# Gallus gallus TOX3 (HMG box domain-containing protein) [A0A1D5PEI4]

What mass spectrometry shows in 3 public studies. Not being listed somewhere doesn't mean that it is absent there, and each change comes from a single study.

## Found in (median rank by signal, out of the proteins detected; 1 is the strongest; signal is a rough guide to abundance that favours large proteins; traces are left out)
  DT40 cells [#3600 of 6100 (1 study)]
  midbrain [#3700 of 5800 (1 study)]

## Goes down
  chondrogenic micromass cultures from chicken embryonic limb bud chondroprogenitor cells | day 6 vs day 1 of chondrogenic culture | 1.6× (n=3)